== CHLRE_12g523100v5, Probable magnesium transporter in Chlamydomonas reinhardtii ==

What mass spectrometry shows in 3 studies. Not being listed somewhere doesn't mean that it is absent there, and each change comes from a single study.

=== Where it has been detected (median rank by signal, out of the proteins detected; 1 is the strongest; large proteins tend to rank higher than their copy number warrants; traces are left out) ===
* cultured cells | no. 5800 of 11000 (1 study)

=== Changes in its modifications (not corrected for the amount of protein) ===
* S575 phosphorylation (CHLRE_12g523100v5): high light for 24 h vs normal light [Chlamydomonas reinhardtii cells grown photoautotrophically in TP medium (strains CC-124, CC-125 and CC-4375 IFT46::YFP)]: 3.9-fold higher (n=12)
* S575 phosphorylation (CHLRE_12g523100v5): PetD ΔN vs wild type [Chlamydomonas reinhardtii cells]: 1.9-fold higher (n=4)